Title: Pgam5 Serine/threonine-protein phosphatase PGAM5, mitochondrial, Rattus norvegicus

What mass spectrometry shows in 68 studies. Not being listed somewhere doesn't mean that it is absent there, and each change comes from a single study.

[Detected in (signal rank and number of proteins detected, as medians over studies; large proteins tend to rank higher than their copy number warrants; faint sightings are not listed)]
INS-1 832/13 cells; no. 570 of 3200 (1 study)
submandibular gland; no. 720 of 4700 (1 study)
kidney tubules; no. 820 of 5900 (1 study)
Sertoli cells; no. 760 of 4400 (1 study)
cerebral cortex; no. 740 of 3900 (1 study)
glomerulus; no. 1000 of 6200 (1 study)
heart primordium; no. 1100 of 7200 (1 study)
primitive heart tube; no. 1200 of 7100 (1 study)
C6 cells; no. 560 of 1300 (1 study)
spermatocytes; no. 1000 of 4300 (1 study)
spermatids; no. 1100 of 4200 (1 study)
lateral septum; no. 1000 of 3800 (1 study)
cultured neuronal cells; no. 1300 of 6300 (1 study)
INS-1E cells; no. 1300 of 6300 (2 studies, 930 to 1700)
atrial cardiomyocytes; no. 1200 of 4400 (1 study)
medial prefrontal cortex; no. 1200 of 4500 (1 study)
PC12 cells; no. 1200 of 3600 (1 study)
spinal cord; no. 1600 of 6600 (3 studies, 1200 to 3500)
NR8383 cells; no. 1500 of 6000 (1 study)
cortical neurons; no. 1200 of 3300 (2 studies)
oligodendrocyte precursor cells; no. 1300 of 3400 (1 study)
kidney; no. 1600 of 5100 (5 studies, 1200 to 2800)
nucleus accumbens; no. 1700 of 5900 (2 studies, 1100 to 2300)
bone marrow mesenchymal stromal cells; no. 1900 of 7300 (1 study)
astrocytes; no. 1400 of 3700 (1 study)
cerebellum molecular layer; no. 1700 of 5100 (1 study)
INS-1 cells; no. 1700 of 5000 (1 study)
hippocampus; no. 1700 of 4800 (7 studies, 1600 to 2100)
prostate; no. 1600 of 3900 (1 study)
R28 cells; no. 1700 of 4200 (1 study)
cardiomyocytes; no. 1900 of 4700 (2 studies, 1900 to 2000)
testis; no. 1600 of 3000 (4 studies, 1500 to 2200)
cardiomyocyte-neuron co-culture; no. 1500 of 2500 (1 study)
right atrium; no. 2200 of 5700 (1 study)
brain; no. 1800 of 3200 (7 studies, 1300 to 3100)
medial amygdala; no. 2200 of 4500 (1 study)
left atrium; no. 2500 of 5600 (1 study)
spleen; no. 1800 of 2600 (1 study)
heart; no. 2800 of 6500 (2 studies, 2700 to 2900)
skeletal muscle; no. 2000 of 3400 (1 study)
left ventricle; no. 2700 of 5400 (1 study)
neocortex; no. 2100 of 3300 (1 study)
RCS cells; no. 2100 of 3400 (1 study)
frontal cortex; no. 2800 of 5800 (2 studies, 2800 to 2900)
liver; no. 2400 of 4100 (5 studies, 1600 to 3000)
right ventricle; no. 2800 of 5300 (1 study)
cerebellar white matter; no. 2700 of 4900 (1 study)
thymus; no. 2600 of 3800 (1 study)
neurointermediate lobe of pituitary; no. 3900 of 7400 (2 studies, 3600 to 4200)
lung; no. 4100 of 7600 (2 studies, 2900 to 5300)

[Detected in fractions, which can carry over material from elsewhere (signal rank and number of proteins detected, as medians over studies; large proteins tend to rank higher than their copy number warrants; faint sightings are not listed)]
INS-1E cells, nucleus; no. 660 of 9300 (1 study)
brain, synaptic vesicles; no. 560 of 3200 (1 study)
NCI-H358 cells in decellularized lung scaffold, extracellular matrix extract (Homo sapiens with Rattus norvegicus); no. 770 of 3000 (1 study)
INS-1E cells, membranes; no. 1400 of 9300 (1 study)
L6 myoblasts, membranes; no. 1800 of 6200 (1 study)

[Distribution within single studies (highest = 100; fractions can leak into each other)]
kidney 100, testis 89, skeletal muscle 53, lung 36
fractions of INS-1E cells: nucleus 100, membranes 25, whole 21

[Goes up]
angiotumoroid (tumor cells plus microvascular fragments) vs tumor cell spheroid — angiotumoroids of primary rat breast tumor cells co-cultured with adipose-derived microvascular fragments in low-attachment culture vs spheroids of primary rat breast tumor cells grown in low-attachment culture — 1.6x (n=4)
angiotumoroid (tumor cells plus microvascular fragments) vs microvascular fragment spheroid — angiotumoroids of primary rat breast tumor cells co-cultured with adipose-derived microvascular fragments in low-attachment culture vs spheroids of rat adipose-derived microvascular fragments grown in low-attachment culture — 1.6x (n=4)

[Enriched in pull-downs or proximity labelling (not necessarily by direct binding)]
wild-type 14-3-3 pull-down vs K49E mutant 14-3-3 pull-down, both with vehicle — GST-14-3-3 epsilon pull-downs from cortical neuron lysate of embryonic rats — quantified only in WT vehicle (n=3)
PDE2A2-mCherry pull-down vs mCherry alone — RFP-Trap pull-downs from neonatal rat ventricular myocytes — quantified only in PDE2A2 bait (n=3)

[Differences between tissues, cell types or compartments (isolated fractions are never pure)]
synaptic vesicle fraction vs synaptosome fraction — Rattus norvegicus brain — 2.1x lower (n=3)
nucleus vs total lysate — Rattus norvegicus INS-1E cells — 4.7x higher (n=3)
kidney vs lung — Rattus norvegicus — 2.2x higher (n=8, technical repeats)
liver vs brain — Rattus norvegicus — 2.5x lower (n=8, technical repeats)
lung vs kidney — Rattus norvegicus — 2.9x lower (n=4)
leg muscle vs kidney — Rattus norvegicus — 1.7x lower (n=4)
testis vs liver, both fresh frozen — Rattus norvegicus — 2.3x higher (n=4)